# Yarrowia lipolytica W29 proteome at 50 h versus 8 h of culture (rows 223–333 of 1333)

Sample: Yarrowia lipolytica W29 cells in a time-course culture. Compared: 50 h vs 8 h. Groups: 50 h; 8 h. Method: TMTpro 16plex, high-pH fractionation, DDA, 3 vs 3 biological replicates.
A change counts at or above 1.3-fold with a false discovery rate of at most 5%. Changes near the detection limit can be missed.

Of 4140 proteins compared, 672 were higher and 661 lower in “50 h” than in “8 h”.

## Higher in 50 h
id,description,fold,same direction in
YALI_ATCC20460_A006300.1,Note:Similar to YJR096W Uncharacterized oxidoreductase YJR096W (Saccharomyces cerevisiae (strain ATCC 204508 / S288c)),2.1×,3/3
YALI_ATCC20460_F011350.1,Note:Similar to PEP4 Saccharopepsin (Saccharomyces cerevisiae (strain ATCC 204508 / S288c)),2.1×,3/3
YALI_ATCC20460_C000680.1,Note:Similar to KRE6 Beta-glucan synthesis-associated protein KRE6 (Saccharomyces cerevisiae (strain ATCC 204508 / S288c)),2.1×,3/3
YALI_ATCC20460_A000050.1,Note:Protein of unknown function,2.1×,3/3
YALI_ATCC20460_C001670.1,Note:Protein of unknown function,2.1×,3/3
YALI_ATCC20460_E011040.1,Note:Protein of unknown function,2.1×,3/3
YALI_ATCC20460_D004890.1,"Note:Similar to ATP17 ATP synthase subunit f, mitochondrial (Yarrowia lipolytica (strain CLIB 122 / E 150))",2.1×,3/3
YALI_ATCC20460_C002060.1,Note:Protein of unknown function,2.1×,3/3
YALI_ATCC20460_C006710.1,Note:Similar to COX17 Cytochrome c oxidase copper chaperone (Saccharomyces cerevisiae (strain ATCC 204508 / S288c)),2.1×,3/3
YALI_ATCC20460_A005850.1,Note:Similar to CPY1 Carboxypeptidase Y (Candida albicans),2.1×,3/3
YALI_ATCC20460_B005400.1,Note:Similar to B13O8.080 Mitochondrial import protein 1 (Neurospora crassa (strain ATCC 24698 / 74-OR23-1A / CBS 708.71 / DSM 1257 / FGSC 987)),2.1×,3/3
YALI_ATCC20460_C009270.1,Note:Similar to Fitm2 Acyl-coenzyme A diphosphatase FITM2 (Mus musculus),2.1×,3/3
YALI_ATCC20460_F010210.1,Note:Similar to kap2 Probable cell surface ferric reductase kap2 (Aspergillus oryzae (strain ATCC 42149 / RIB 40)),2.1×,3/3
YALI_ATCC20460_F000710.1,Note:Similar to bglI Probable beta-glucosidase I (Aspergillus fumigatus (strain CBS 144.89 / FGSC A1163 / CEA10)),2.1×,3/3
YALI_ATCC20460_C001960.1,Note:Similar to PCL7 PHO85 cyclin-7 (Saccharomyces cerevisiae (strain ATCC 204508 / S288c)),2.1×,3/3
YALI_ATCC20460_D009640.1,Note:Similar to POM33 Pore membrane protein of 33 kDa (Saccharomyces cerevisiae (strain ATCC 204508 / S288c)),2.1×,3/3
YALI_ATCC20460_B003370.1,Note:Protein of unknown function,2.1×,3/3
YALI_ATCC20460_F012040.1,Note:Protein of unknown function,2.1×,3/3
YALI_ATCC20460_F002470.1,Note:Protein of unknown function,2.1×,3/3
YALI_ATCC20460_D005960.1,Note:Protein of unknown function,2.1×,3/3
YALI_ATCC20460_E013430.1,Note:Similar to SPAC10F6.04 RCC1 repeat-containing protein C10F6.04 (Schizosaccharomyces pombe (strain 972 / ATCC 24843)),2.1×,3/3
YALI_ATCC20460_E009590.1,Note:Similar to DCR2 Phosphatase DCR2 (Saccharomyces cerevisiae (strain ATCC 204508 / S288c)),2.1×,3/3
YALI_ATCC20460_F005950.1,Note:Similar to SPBC1703.13c Probable mitochondrial phosphate carrier protein (Schizosaccharomyces pombe (strain 972 / ATCC 24843)),2×,3/3
YALI_ATCC20460_C007970.1,Note:Similar to pmp20 Peroxisomal membrane associated protein 20 (Schizosaccharomyces pombe (strain 972 / ATCC 24843)),2×,3/3
YALI_ATCC20460_D002960.1,Note:Similar to ftrA High affinity iron permease ftrA (Aspergillus fumigatus (strain ATCC MYA-4609 / CBS 101355 / FGSC A1100 / Af293)),2×,3/3
YALI_ATCC20460_C004480.1,Note:Similar to CPT1 Cholinephosphotransferase 1 (Saccharomyces cerevisiae (strain ATCC 204508 / S288c)),2×,3/3
YALI_ATCC20460_B000500.1,"Note:Similar to ALDH3A1 Aldehyde dehydrogenase, dimeric NADP-preferring (Canis lupus familiaris)",2×,3/3
YALI_ATCC20460_B001190.1,"Note:Similar to PAM17 Presequence translocated-associated motor subunit PAM17, mitochondrial (Yarrowia lipolytica (strain CLIB 122 / E 150))",2×,3/3
YALI_ATCC20460_B004450.1,Note:Protein of unknown function,2×,2/2
YALI_ATCC20460_D004090.1,"Note:Similar to AOX Alternative oxidase, mitochondrial (Yarrowia lipolytica (strain CLIB 122 / E 150))",2×,3/3
YALI_ATCC20460_F003470.1,Note:Protein of unknown function,2×,3/3
YALI_ATCC20460_D001810.1,Note:Similar to SPAC17C9.06 SAM50-like protein SPAC17C9.06 (Schizosaccharomyces pombe (strain 972 / ATCC 24843)),2×,3/3
YALI_ATCC20460_C004260.1,Note:Protein of unknown function,2×,3/3
YALI_ATCC20460_F012910.1,"Note:Similar to VPH1 V-type proton ATPase subunit a, vacuolar isoform (Saccharomyces cerevisiae (strain ATCC 204508 / S288c))",2×,3/3
YALI_ATCC20460_F004840.1,Note:Similar to SFP1 Transcription factor SFP1 (Saccharomyces cerevisiae (strain ATCC 204508 / S288c)),2×,3/3
YALI_ATCC20460_E001940.1,Note:Similar to lvs1 Beige protein homolog 1 (Schizosaccharomyces pombe (strain 972 / ATCC 24843)),2×,3/3
YALI_ATCC20460_B003670.1,Note:Similar to SPBC19F8.03c ENTH domain-containing protein C19F8.03c (Schizosaccharomyces pombe (strain 972 / ATCC 24843)),2×,3/3
YALI_ATCC20460_F001200.1,Note:Similar to YBR096W Probable thioesterase YBR096W (Saccharomyces cerevisiae (strain ATCC 204508 / S288c)),2×,3/3
YALI_ATCC20460_F012630.1,Note:Protein of unknown function,2×,3/3
YALI_ATCC20460_E014170.1,Note:Similar to CTT1 Catalase T (Saccharomyces cerevisiae (strain YJM789)),2×,3/3
YALI_ATCC20460_F007200.1,Note:Similar to B7H23.070 Mitochondrial outer membrane protein porin (Neurospora crassa (strain ATCC 24698 / 74-OR23-1A / CBS 708.71 / DSM 1257 / FGSC 987)),2×,3/3
YALI_ATCC20460_F003640.1,Note:Similar to GAD1 Glutamate decarboxylase (Saccharomyces cerevisiae (strain ATCC 204508 / S288c)),2×,3/3
YALI_ATCC20460_F002810.1,Note:Similar to LAG1 Sphingosine N-acyltransferase LAG1 (Saccharomyces cerevisiae (strain YJM789)),2×,3/3
YALI_ATCC20460_C001220.1,Note:Similar to MPC3 Mitochondrial pyruvate carrier 3 (Saccharomyces cerevisiae (strain ATCC 204508 / S288c)),2×,3/3
YALI_ATCC20460_C005480.1,Note:Similar to vps66 Putative lysophosphatidic acid:oleoyl-CoA acyltransferase (Schizosaccharomyces pombe (strain 972 / ATCC 24843)),2×,3/3
YALI_ATCC20460_F010850.1,Note:Similar to RNY1 Ribonuclease T2-like (Yarrowia lipolytica (strain CLIB 122 / E 150)),2×,3/3
YALI_ATCC20460_F005100.1,Note:Protein of unknown function,2×,3/3
YALI_ATCC20460_F008240.1,Note:Protein of unknown function,2×,2/2
YALI_ATCC20460_D001450.1,Note:Protein of unknown function,2×,3/3
YALI_ATCC20460_F011420.1,Note:Protein of unknown function,2×,3/3
SHE9,"Note:Similar to SHE9 Sensitive to high expression protein 9 homolog, mitochondrial (Yarrowia lipolytica (strain CLIB 122 / E 150))",2×,3/3
YALI_ATCC20460_C000690.1,Note:Similar to SPAC57A7.05 Uncharacterized protein C57A7.05 (Schizosaccharomyces pombe (strain 972 / ATCC 24843)),1.9×,3/3
YALI_ATCC20460_D011200.1,Note:Protein of unknown function,1.9×,3/3
YALI_ATCC20460_E003420.1,"Note:Similar to ATM1 Iron-sulfur clusters transporter ATM1, mitochondrial (Yarrowia lipolytica (strain CLIB 122 / E 150))",1.9×,3/3
YALI_ATCC20460_B000340.1,Note:Protein of unknown function,1.9×,3/3

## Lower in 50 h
gene or accession,name,fold,same direction in
HEM1,"Note:Similar to HEM1 5-aminolevulinate synthase, mitochondrial (Yarrowia lipolytica (strain CLIB 122 / E 150))",2.3×,3/3
YALI_ATCC20460_A001450.1,Note:Protein of unknown function,2.3×,3/3
YALI_ATCC20460_E005600.1,Note:Similar to YFR006W Uncharacterized peptidase YFR006W (Saccharomyces cerevisiae (strain ATCC 204508 / S288c)),2.3×,3/3
YALI_ATCC20460_E004260.1,Note:Similar to SCJ1 DnaJ-related protein SCJ1 (Saccharomyces cerevisiae (strain ATCC 204508 / S288c)),2.3×,3/3
YALI_ATCC20460_F001140.1,"Note:Similar to Hibadh 3-hydroxyisobutyrate dehydrogenase, mitochondrial (Drosophila melanogaster)",2.3×,3/3
YALI_ATCC20460_C008550.1,Note:Protein of unknown function,2.3×,2/2
YALI_ATCC20460_E001520.1,Note:Similar to cdc4 Myosin regulatory light chain cdc4 (Schizosaccharomyces pombe (strain 972 / ATCC 24843)),2.3×,3/3
YALI_ATCC20460_E011030.1,Note:Similar to YALI0E27071g Translationally-controlled tumor protein homolog (Yarrowia lipolytica (strain CLIB 122 / E 150)),2.3×,3/3
YALI_ATCC20460_B006000.1,Note:Similar to RPL11 Large ribosomal subunit protein uL5 (Eremothecium gossypii (strain ATCC 10895 / CBS 109.51 / FGSC 9923 / NRRL Y-1056)),2.3×,3/3
YALI_ATCC20460_C009320.1,Note:Similar to snz1 Probable pyridoxal 5'-phosphate synthase subunit PDX1 (Schizosaccharomyces pombe (strain 972 / ATCC 24843)),2.3×,3/3
YALI_ATCC20460_E000290.1,Note:Similar to RPL14B Large ribosomal subunit protein eL14B (Saccharomyces cerevisiae (strain ATCC 204508 / S288c)),2.3×,3/3
YALI_ATCC20460_E005190.1,Note:Similar to CCL7 Probable CoA ligase CCL7 (Humulus lupulus),2.3×,3/3
RSM25,Note:Similar to RSM25 Small ribosomal subunit protein mS23 (Yarrowia lipolytica (strain CLIB 122 / E 150)),2.3×,3/3
YALI_ATCC20460_D008990.1,Note:Similar to MRPL19 Large ribosomal subunit protein uL11m (Saccharomyces cerevisiae (strain ATCC 204508 / S288c)),2.2×,3/3
YALI_ATCC20460_E004200.1,"Note:Similar to COX6 Cytochrome c oxidase subunit 6, mitochondrial (Saccharomyces cerevisiae (strain ATCC 204508 / S288c))",2.2×,3/3
YALI_ATCC20460_E006040.1,Note:Protein of unknown function,2.2×,3/3
ADI1,Note:Similar to ADI1 Acireductone dioxygenase (Yarrowia lipolytica (strain CLIB 122 / E 150)),2.2×,3/3
YALI_ATCC20460_F007330.1,Note:Protein of unknown function,2.2×,3/3
YALI_ATCC20460_B000890.1,"Note:Similar to YAH1 Adrenodoxin homolog, mitochondrial (Saccharomyces cerevisiae (strain ATCC 204508 / S288c))",2.2×,3/3
DED1,Note:Similar to DED1 ATP-dependent RNA helicase DED1 (Yarrowia lipolytica (strain CLIB 122 / E 150)),2.2×,3/3
YALI_ATCC20460_F007840.1,Note:Similar to Y53F4B.39 Beta-lactamase-like protein 2 homolog (Caenorhabditis elegans),2.2×,3/3
YALI_ATCC20460_C006350.1,Note:Similar to MRPL28 Large ribosomal subunit protein mL40 (Saccharomyces cerevisiae (strain ATCC 204508 / S288c)),2.2×,3/3
YALI_ATCC20460_A001010.1,Note:Similar to MRPL27 Large ribosomal subunit protein mL41 (Saccharomyces cerevisiae (strain ATCC 204508 / S288c)),2.2×,3/3
YALI_ATCC20460_F008860.1,Note:Similar to PRD1 Saccharolysin (Saccharomyces cerevisiae (strain ATCC 204508 / S288c)),2.2×,3/3
YALI_ATCC20460_A000900.2,Note:Protein of unknown function,2.2×,3/3
YALI_ATCC20460_E004010.1,Note:Similar to MRPS16 Small ribosomal subunit protein bS16m (Saccharomyces cerevisiae (strain ATCC 204508 / S288c)),2.2×,3/3
RPS6,Note:Similar to RPS6 Small ribosomal subunit protein eS6 (Yarrowia lipolytica (strain CLIB 122 / E 150)),2.2×,3/3
DRE2,Note:Similar to DRE2 Fe-S cluster assembly protein DRE2 (Yarrowia lipolytica (strain CLIB 122 / E 150)),2.2×,3/3
YALI_ATCC20460_D005670.1,Note:Similar to RPS24A Small ribosomal subunit protein eS24A (Saccharomyces cerevisiae (strain ATCC 204508 / S288c)),2.2×,3/3
YALI_ATCC20460_D007040.1,Note:Similar to arsC Arsenate reductase (Neisseria meningitidis serogroup A / serotype 4A (strain DSM 15465 / Z2491)),2.1×,3/3
YALI_ATCC20460_F007310.1,Note:Similar to mrpl12 Large ribosomal subunit protein bL12m (Neurospora crassa (strain ATCC 24698 / 74-OR23-1A / CBS 708.71 / DSM 1257 / FGSC 987)),2.1×,3/3
YALI_ATCC20460_E005740.1,Note:Similar to NAB2 Nuclear polyadenylated RNA-binding protein NAB2 (Saccharomyces cerevisiae (strain ATCC 204508 / S288c)),2.1×,3/3
YALI_ATCC20460_E004920.1,Note:Similar to SPBPB8B6.03 Putative amidase PB8B6.03 (Schizosaccharomyces pombe (strain 972 / ATCC 24843)),2.1×,3/3
YALI_ATCC20460_F003840.1,Note:Protein of unknown function,2.1×,3/3
YALI_ATCC20460_F001780.1,Note:Similar to IDI1 Isopentenyl-diphosphate delta-isomerase IDI1 (Gibberella zeae (strain ATCC MYA-4620 / CBS 123657 / FGSC 9075 / NRRL 31084 / PH-1)),2.1×,3/3
YALI_ATCC20460_B005720.1,Note:Similar to sam1 S-adenosylmethionine synthase (Schizosaccharomyces pombe (strain 972 / ATCC 24843)),2.1×,3/3
YALI_ATCC20460_B009210.1,Note:Similar to UBC9 SUMO-conjugating enzyme UBC9 (Saccharomyces cerevisiae (strain ATCC 204508 / S288c)),2.1×,3/3
YALI_ATCC20460_E012920.1,Note:Protein of unknown function,2.1×,3/3
YALI_ATCC20460_E005870.1,Note:Similar to MRPS18 Small ribosomal subunit protein uS11m (Saccharomyces cerevisiae (strain ATCC 204508 / S288c)),2.1×,3/3
YALI_ATCC20460_C001490.1,Note:Similar to RPS25B Small ribosomal subunit protein eS25 (Candida albicans (strain SC5314 / ATCC MYA-2876)),2.1×,3/3
YALI_ATCC20460_E013990.1,Note:Protein of unknown function,2.1×,3/3
YALI_ATCC20460_E004740.1,Note:Similar to tazF FAD-binding monooxygenase tazF (Aspergillus terreus (strain NIH 2624 / FGSC A1156)),2.1×,3/3
YALI_ATCC20460_E000750.1,Note:Similar to encD 2-oxoglutarate-Fe(II) type oxidoreductase (Aspergillus fumigatus (strain ATCC MYA-4609 / CBS 101355 / FGSC A1100 / Af293)),2.1×,3/3
YALI_ATCC20460_F006240.1,Note:Similar to YALI0F14839g Eukaryotic translation initiation factor 3 subunit D (Yarrowia lipolytica (strain CLIB 122 / E 150)),2.1×,3/3
YALI_ATCC20460_C002690.1,Note:Similar to RPL4B Large ribosomal subunit protein uL4 (Candida albicans (strain SC5314 / ATCC MYA-2876)),2.1×,3/3
YALI_ATCC20460_B008480.1,Note:Similar to ubc7 Ubiquitin-conjugating enzyme E2-18 kDa (Schizosaccharomyces pombe (strain 972 / ATCC 24843)),2.1×,3/3
YALI_ATCC20460_F008960.1,"Note:Similar to GRX5 Monothiol glutaredoxin-5, mitochondrial (Lachancea kluyveri)",2.1×,3/3
YALI_ATCC20460_F010430.1,Note:Similar to SMC2 Structural maintenance of chromosomes protein 2 (Saccharomyces cerevisiae (strain ATCC 204508 / S288c)),2.1×,3/3
MHR1,Note:Similar to MHR1 Large ribosomal subunit protein mL67 (Yarrowia lipolytica (strain CLIB 122 / E 150)),2.1×,3/3
YALI_ATCC20460_B008560.1,Note:Similar to RPL28 Large ribosomal subunit protein uL15 (Saccharomyces cerevisiae (strain ATCC 204508 / S288c)),2.1×,3/3
YALI_ATCC20460_E000450.1,Note:Protein of unknown function,2.1×,3/3
YALI_ATCC20460_F003790.1,Note:Similar to ubi1 Ubiquitin-ribosomal protein eL40A fusion protein (Schizosaccharomyces pombe (strain 972 / ATCC 24843)),2.1×,3/3
YALI_ATCC20460_F009360.1,Note:Similar to MYCGRDRAFT_76805 Enoyl-CoA isomerase/hydratase MYCGRDRAFT_76805 (Zymoseptoria tritici (strain CBS 115943 / IPO323)),2×,3/3
TIF34,Note:Similar to TIF34 Eukaryotic translation initiation factor 3 subunit I (Yarrowia lipolytica (strain CLIB 122 / E 150)),2×,3/3
YALI_ATCC20460_E008350.1,Note:Similar to 4CL1 4-coumarate--CoA ligase 1 (Solanum tuberosum),2×,3/3
YALI_ATCC20460_B003480.1,Note:Similar to mrpl20 Large ribosomal subunit protein mL58 (Neurospora crassa (strain ATCC 24698 / 74-OR23-1A / CBS 708.71 / DSM 1257 / FGSC 987)),2×,3/3